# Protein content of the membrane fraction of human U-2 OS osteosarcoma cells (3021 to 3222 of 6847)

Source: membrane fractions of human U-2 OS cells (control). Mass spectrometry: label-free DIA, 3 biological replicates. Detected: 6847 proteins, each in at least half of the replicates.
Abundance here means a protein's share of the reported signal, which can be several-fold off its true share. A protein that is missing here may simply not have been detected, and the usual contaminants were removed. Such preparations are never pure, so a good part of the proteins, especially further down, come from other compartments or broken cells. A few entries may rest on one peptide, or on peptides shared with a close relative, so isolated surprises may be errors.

| gene | protein | abundance (ppm) | annotated in |
| --- | --- | --- | --- |
| INTS5 | Integrator complex subunit 5 | 33 | nucleus and cytoplasm |
| EDC3 | Enhancer of mRNA-decapping protein 3 | 33 | cytoplasm and p-body |
| INPP5A | Inositol polyphosphate-5-phosphatase A | 33 | cell membrane and cell projection |
| NDRG3 | Protein NDRG3 | 33 |  |
| COPS5 | COP9 signalosome complex subunit 5 | 33 | cytoplasm and cytosol |
| POLR3C | DNA-directed RNA polymerase III subunit RPC3 | 33 | nucleus |
| GTF2I | General transcription factor II-I | 32 | cytoplasm and nucleus |
| GOSR1 | Golgi SNAP receptor complex member 1 | 32 | Golgi |
| CCDC124 | Coiled-coil domain-containing protein 124 | 32 | cytoplasm and cytoskeleton |
| PSIP1 | PC4 and SFRS1-interacting protein | 32 | nucleus |
| THNSL1 | Threonine synthase-like 1 | 32 |  |
| KDM3A | Lysine-specific demethylase 3A | 32 | cytoplasm and nucleus |
| PRMT5 | Protein arginine N-methyltransferase 5 | 32 | cytoplasm and nucleus |
| LRRC14 | Leucine-rich repeat-containing protein 14 | 32 | cytoplasm |
| SUN2 | SUN domain-containing protein 2 | 32 | nucleus and endosome membrane |
| TCOF1 | Treacle protein | 32 | nucleus and nucleolus |
| FRMD6 | FERM domain-containing protein 6 | 32 | cytoplasm and cell membrane |
| TM2D3 | TM2 domain-containing protein 3 | 32 | membrane |
| ZNF148 | Zinc finger protein 148 | 32 | nucleus |
| SCARB1 | Scavenger receptor class B member 1 | 32 | cell membrane and membrane |
| ALG11 | GDP-Man:Man(3)GlcNAc(2)-PP-Dol alpha-1,2-mannosyltransferase | 32 | endoplasmic reticulum |
| POLD2 | DNA polymerase delta subunit 2 | 32 | nucleus |
| DIAPH1 | Protein diaphanous homolog 1 | 32 | cell membrane and cell projection |
| COMMD4 | COMM domain-containing protein 4 | 32 | cytoplasm and nucleus |
| NOP9 | Nucleolar protein 9 | 32 |  |
| EDF1 | Endothelial differentiation-related factor 1 | 32 | cytoplasm and nucleus |
| SUPT5H | Transcription elongation factor SPT5 | 32 | nucleus |
| PCLO | Protein piccolo | 32 | presynaptic active zone |
| TMEM132A | Transmembrane protein 132A | 32 | Golgi and endoplasmic reticulum |
| ULBP2 | UL16-binding protein 2 | 32 | cell membrane and endoplasmic reticulum |
| SAMHD1 | Deoxynucleoside triphosphate triphosphohydrolase SAMHD1 | 32 | nucleus and chromosome |
| DERL2 | Derlin-2 | 32 | endoplasmic reticulum |
| NSUN4 | 5-cytosine rRNA methyltransferase NSUN4 | 32 | mitochondrion |
| DHRS7B | Dehydrogenase/reductase SDR family member 7B | 32 | endoplasmic reticulum |
| BAIAP2L1 | BAR/IMD domain-containing adapter protein 2-like 1 | 32 | cytoplasm and cytoskeleton |
| FASTKD3 | FAST kinase domain-containing protein 3, mitochondrial | 32 | mitochondrion |
| CSNK1G1 | Casein kinase I isoform gamma-1 | 32 | cytoplasm |
| COTL1 | Coactosin-like protein | 32 | cytoplasm and cytoskeleton |
| MYG1 | MYG1 exonuclease | 32 | nucleus and nucleoplasm |
| SPECC1 | Cytospin-B | 32 | nucleus and membrane |
| CERS5 | Ceramide synthase 5 | 32 | endoplasmic reticulum |
| WARS2 | Tryptophan--tRNA ligase, mitochondrial | 32 | mitochondrion |
| CDC23 | Cell division cycle protein 23 homolog | 32 |  |
| UBR4 | E3 ubiquitin-protein ligase UBR4 | 32 | cytoplasm and cytoskeleton |
| NLRX1 | NLR family member X1 | 32 | mitochondrion |
| GHDC | GH3 domain-containing protein | 32 | endoplasmic reticulum and nucleus |
| SEC24A | Protein transport protein Sec24A | 32 | cytoplasmic vesicle and copii-coated vesicle membrane |
| SLC25A15 | Mitochondrial ornithine transporter 1 | 32 | mitochondrion |
| PYGL | Glycogen phosphorylase, liver form | 32 | cytoplasm and cytosol |
| MRPL42 | Large ribosomal subunit protein mL42 | 32 | mitochondrion |
| SCAF1 | Splicing factor, arginine/serine-rich 19 | 32 | nucleus |
| GET4 | Golgi to ER traffic protein 4 homolog | 31 | cytoplasm and cytosol |
| PSMB1 | Proteasome subunit beta type-1 | 31 | cytoplasm and nucleus |
| C11orf68 | UPF0696 protein C11orf68 | 31 |  |
| CARS1 | Cysteine--tRNA ligase, cytoplasmic | 31 | cytoplasm |
| GET3 | ATPase GET3 | 31 | cytoplasm and endoplasmic reticulum |
| ADGRG1 | Adhesion G-protein coupled receptor G1 | 31 | cell membrane and secreted |
| ATG7 | Ubiquitin-like modifier-activating enzyme ATG7 | 31 | cytoplasm and preautophagosomal structure |
| PPME1 | Protein phosphatase methylesterase 1 | 31 |  |
| DUOXA1 | Dual oxidase maturation factor 1 | 31 | membrane |
| DNM1L | Dynamin-1-like protein | 31 | cytoplasm and cytosol |
| RAB24 | Ras-related protein Rab-24 | 31 | cytoplasm and cytosol |
| SERPINE2 | Glia-derived nexin | 31 | secreted and extracellular space |
| NME3 | Nucleoside diphosphate kinase 3 | 31 | mitochondrion and cytoplasm |
| QPCTL | Glutaminyl-peptide cyclotransferase-like protein | 31 | Golgi |
| BCKDHA | 2-oxoisovalerate dehydrogenase subunit alpha, mitochondrial | 31 | mitochondrion |
| SLC41A3 | Solute carrier family 41 member 3 | 31 | mitochondrion |
| PDIA5 | Protein disulfide-isomerase A5 | 31 | endoplasmic reticulum |
| RBM5 | RNA-binding protein 5 | 31 | nucleus |
| SLC11A2 | Natural resistance-associated macrophage protein 2 | 31 | early endosome membrane and apical cell membrane |
| RNF128 | E3 ubiquitin-protein ligase RNF128 | 31 | cytoplasm and endomembrane system |
| SCYL1 | N-terminal kinase-like protein | 31 | cytoplasm and cytoskeleton |
| WDR33 | pre-mRNA 3' end processing protein WDR33 | 31 | nucleus |
| SMC2 | Structural maintenance of chromosomes protein 2 | 31 | nucleus and cytoplasm |
| PATL1 | Protein PAT1 homolog 1 | 31 | cytoplasm and p-body |
| GRN | Progranulin | 31 | secreted and lysosome |
| KIF23 | Kinesin-like protein KIF23 | 31 | nucleus and cytoplasm |
| ABCF1 | ATP-binding cassette sub-family F member 1 | 31 | cytoplasm and nucleus |
| GNA12 | Guanine nucleotide-binding protein subunit alpha-12 | 31 | cell membrane and lateral cell membrane |
| POLR1A | DNA-directed RNA polymerase I subunit RPA1 | 31 | nucleus and nucleolus |
| SELENOO | Protein adenylyltransferase SelO, mitochondrial | 31 | mitochondrion |
| NAA25 | N-alpha-acetyltransferase 25, NatB auxiliary subunit | 31 | cytoplasm |
| ALG8 | Dolichyl pyrophosphate Glc1Man9GlcNAc2 alpha-1,3-glucosyltransferase | 31 | endoplasmic reticulum |
| LRRC8E | Volume-regulated anion channel subunit LRRC8E | 31 | cell membrane and endoplasmic reticulum |
| GID8 | Glucose-induced degradation protein 8 homolog | 31 | cytoplasm and nucleus |
| LRRFIP1 | Leucine-rich repeat flightless-interacting protein 1 | 31 | nucleus and cytoplasm |
| SLX9 | Ribosome biogenesis protein SLX9 homolog | 31 | nucleus and nucleolus |
| RMND1 | Required for meiotic nuclear division protein 1 homolog | 31 | mitochondrion |
| BANF1 | Barrier-to-autointegration factor | 31 | nucleus and chromosome |
| NBN | Nibrin | 31 | nucleus and chromosome |
| FKRP | Ribitol 5-phosphate transferase FKRP | 31 | Golgi and secreted |
| FADS3 | Fatty acid desaturase 3 | 31 | endoplasmic reticulum |
| PAFAH1B1 | Platelet-activating factor acetylhydrolase IB subunit beta | 30 | cytoplasm and cytoskeleton |
| CCDC134 | Coiled-coil domain-containing protein 134 | 30 | endoplasmic reticulum and secreted |
| PSEN1 | Presenilin-1 | 30 | endoplasmic reticulum and Golgi |
| PPIL2 | RING-type E3 ubiquitin-protein ligase PPIL2 | 30 | nucleus |
| TMEM104 | Transmembrane protein 104 | 30 | membrane |
| ULBP3 | UL16-binding protein 3 | 30 | cell membrane |
| DGLUCY | D-glutamate cyclase, mitochondrial | 30 | mitochondrion |
| SPC24 | Kinetochore protein Spc24 | 30 | nucleus and chromosome |
| ARHGEF39 | Rho guanine nucleotide exchange factor 39 | 30 | cell membrane |
| COPS3 | COP9 signalosome complex subunit 3 | 30 | cytoplasm and nucleus |
| TNFRSF10B | Tumor necrosis factor receptor superfamily member 10B | 30 | membrane |
| AMER2 | APC membrane recruitment protein 2 | 30 | cell membrane |
| NIT2 | Omega-amidase NIT2 | 30 | cytoplasm |
| DDAH2 | Putative hydrolase DDAH2 | 30 | cytoplasm and mitochondrion |
| CCL26 | C-C motif chemokine 26 | 30 | secreted |
| TGFB1 | Transforming growth factor beta-1 proprotein | 30 | secreted and extracellular space |
| EIF2A | Eukaryotic translation initiation factor 2A | 30 |  |
| TMEM87B | Transmembrane protein 87B | 30 | Golgi |
| PTBP3 | Polypyrimidine tract-binding protein 3 | 30 |  |
| CMTM6 | CKLF-like MARVEL transmembrane domain-containing protein 6 | 30 | cell membrane and early endosome membrane |
| PPP1R16A | Protein phosphatase 1 regulatory subunit 16A | 30 | cell membrane |
| FYTTD1 | UAP56-interacting factor | 30 | nucleus and nucleoplasm |
| PHLDB2 | Pleckstrin homology-like domain family B member 2 | 30 | cytoplasm and cell cortex |
| PKP2 | Plakophilin-2 | 30 | nucleus and cell junction |
| VPS25 | Vacuolar protein-sorting-associated protein 25 | 30 | cytoplasm and endosome membrane |
| DHX8 | ATP-dependent RNA helicase DHX8 | 30 | nucleus |
| DIS3 | Exosome complex exonuclease RRP44 | 30 | cytoplasm and nucleus |
| KDM3B | Lysine-specific demethylase 3B | 30 | nucleus |
| HSBP1 | Heat shock factor-binding protein 1 | 30 | nucleus |
| UTP25 | U3 small nucleolar RNA-associated protein 25 homolog | 30 | nucleus and nucleolus |
| TARS1 | Threonine--tRNA ligase 1, cytoplasmic | 30 | cytoplasm |
| SRGAP2 | SLIT-ROBO Rho GTPase-activating protein 2 | 30 | cell membrane and cell projection |
| BTRC | F-box/WD repeat-containing protein 1A | 30 | cytoplasm and nucleus |
| TUBB2A | Tubulin beta-2A chain | 30 | cytoplasm and cytoskeleton |
| KPNA6 | Importin subunit alpha-7 | 30 |  |
| DHX38 | Pre-mRNA-splicing factor ATP-dependent RNA helicase PRP16 | 30 | nucleus |
| NOTCH2 | Neurogenic locus notch homolog protein 2 | 30 | cell membrane and nucleus |
| CUX1 | Homeobox protein cut-like 1 | 30 | nucleus |
| EXOSC1 | Exosome complex component CSL4 | 30 | nucleus and nucleolus |
| PDSS2 | All trans-polyprenyl-diphosphate synthase PDSS2 | 30 | mitochondrion |
| CLCN3 | H(+)/Cl(-) exchange transporter 3 | 30 | early endosome membrane and late endosome membrane |
| FIP1L1 | Pre-mRNA 3'-end-processing factor FIP1 | 30 | nucleus |
| UAP1 | UDP-N-acetylhexosamine pyrophosphorylase | 30 | cytoplasm and cytosol |
| SEPTIN6 | Septin-6 | 30 | cytoplasm and cytoskeleton |
| DCUN1D1 | DCN1-like protein 1 | 30 | nucleus and cytoplasm |
| MXRA8 | Matrix remodeling-associated protein 8 | 30 | cell membrane and cell junction |
| CCDC12 | Coiled-coil domain-containing protein 12 | 30 |  |
| GRM1 | Metabotropic glutamate receptor 1 | 30 | cell membrane and postsynaptic cell membrane |
| SPG7 | Mitochondrial inner membrane m-AAA protease component paraplegin | 30 | mitochondrion |
| DUSP12 | Dual specificity protein phosphatase 12 | 30 | nucleus and cytoplasm |
| TRMT11 | tRNA (guanine(10)-N(2))-methyltransferase TRMT11 | 30 | cytoplasm |
| EXT2 | Exostosin-2 | 30 | Golgi and endoplasmic reticulum |
| FAM177A1 | Protein FAM177A1 | 30 |  |
| INTS14 | Integrator complex subunit 14 | 29 | nucleus |
| DNAJB4 | DnaJ homolog subfamily B member 4 | 29 | cytoplasm and cell membrane |
| DCTN1 | Dynactin subunit 1 | 29 | cytoplasm and cytoskeleton |
| NINJ1 | Ninjurin-1 | 29 | cell membrane and synaptic cell membrane |
| EPS15 | Epidermal growth factor receptor substrate 15 | 29 | cytoplasm and cell membrane |
| CST3 | Cystatin-C | 29 | secreted |
| PSMD14 | 26S proteasome non-ATPase regulatory subunit 14 | 29 |  |
| TNPO3 | Transportin-3 | 29 | nucleus and cytoplasm |
| WBP2 | WW domain-binding protein 2 | 29 | cytoplasm and nucleus |
| OSBP | Oxysterol-binding protein 1 | 29 | cytoplasm and cytosol |
| FBXL20 | F-box/LRR-repeat protein 20 | 29 | cytoplasm |
| XPOT | Exportin-T | 29 | nucleus and cytoplasm |
| CDYL | Chromodomain Y-like protein | 29 | nucleus and chromosome |
| LDLR | Low-density lipoprotein receptor | 29 | cell membrane and membrane |
| TRMT61B | tRNA (adenine(58)-N(1))-methyltransferase, mitochondrial | 29 | mitochondrion |
| ARFGEF2 | Brefeldin A-inhibited guanine nucleotide-exchange protein 2 | 29 | cytoplasm and membrane |
| SACS | Sacsin | 29 | cytoplasm |
| SLC38A7 | Sodium-coupled neutral amino acid transporter 7 | 29 | lysosome and cell projection |
| HAGH | Hydroxyacylglutathione hydrolase, mitochondrial | 29 | mitochondrion and cytoplasm |
| UBQLN2 | Ubiquilin-2 | 29 | cytoplasm and nucleus |
| MBLAC2 | Acyl-coenzyme A thioesterase MBLAC2 | 29 | endoplasmic reticulum and cell membrane |
| ARHGEF40 | Rho guanine nucleotide exchange factor 40 | 29 | cytoplasm |
| STUB1 | E3 ubiquitin-protein ligase CHIP | 29 | cytoplasm and nucleus |
| PAF1 | RNA polymerase II-associated factor 1 homolog | 29 | nucleus |
| EGFR | Epidermal growth factor receptor | 29 | cell membrane and endoplasmic reticulum |
| SLC25A26 | Mitochondrial S-adenosylmethionine carrier protein | 29 | mitochondrion |
| GRAMD1C | Protein Aster-C | 29 | endoplasmic reticulum and cell membrane |
| THEM4 | Acyl-coenzyme A thioesterase THEM4 | 29 | cell membrane and cell projection |
| PPP1R18 | Phostensin | 29 | cytoplasm and cytoskeleton |
| ACYP1 | Acylphosphatase-1 | 29 |  |
| AURKA | Aurora kinase A | 29 | cytoplasm and cytoskeleton |
| FAM20B | Glycosaminoglycan xylosylkinase | 29 | Golgi |
| NGDN | Neuroguidin | 29 | nucleus and nucleolus |
| RUFY2 | RUN and FYVE domain-containing protein 2 | 29 | nucleus |
| SF3A2 | Splicing factor 3A subunit 2 | 29 | nucleus |
| DYNLL2 | Dynein light chain 2, cytoplasmic | 29 | cytoplasm and cytoskeleton |
| SMC3 | Structural maintenance of chromosomes protein 3 | 29 | nucleus and chromosome |
| FBXL18 | F-box/LRR-repeat protein 18 | 29 |  |
| CNOT3 | CCR4-NOT transcription complex subunit 3 | 29 | cytoplasm and nucleus |
| GNG7 | Guanine nucleotide-binding protein G(I)/G(S)/G(O) subunit gamma-7 | 29 | cell membrane |
| AP1S1 | AP-1 complex subunit sigma-1A | 29 | Golgi and cytoplasmic vesicle membrane |
| ACAD10 | Acyl-CoA dehydrogenase family member 10 | 29 |  |
| IQCC | IQ domain-containing protein C | 29 |  |
| PRPS1 | Ribose-phosphate pyrophosphokinase 1 | 29 |  |
| SENP2 | Sentrin-specific protease 2 | 29 | nucleus and nuclear pore complex |
| POP1 | Ribonucleases P/MRP protein subunit POP1 | 29 | nucleus and nucleolus |
| CAPN2 | Calpain-2 catalytic subunit | 29 | cytoplasm and cell membrane |
| TMEM245 | Transmembrane protein 245 | 29 | membrane |
| ABCA13 | ATP-binding cassette sub-family A member 13 | 29 | cytoplasmic vesicle membrane |
| NCOR2 | Nuclear receptor corepressor 2 | 28 | nucleus |
| SVIP | Small VCP/p97-interacting protein | 28 | membrane and smooth endoplasmic reticulum membrane |
| INTS1 | Integrator complex subunit 1 | 28 | nucleus |
| GCC2 | GRIP and coiled-coil domain-containing protein 2 | 28 | cytoplasm and Golgi |
| MRFAP1 | MORF4 family-associated protein 1 | 28 | nucleus and cytoplasm |
| FLVCR1 | Choline/ethanolamine transporter FLVCR1 | 28 | cell membrane and mitochondrion |
| RPP30 | Ribonuclease P protein subunit p30 | 28 | nucleus and nucleolus |
| GOLIM4 | Golgi integral membrane protein 4 | 28 | Golgi and endosome membrane |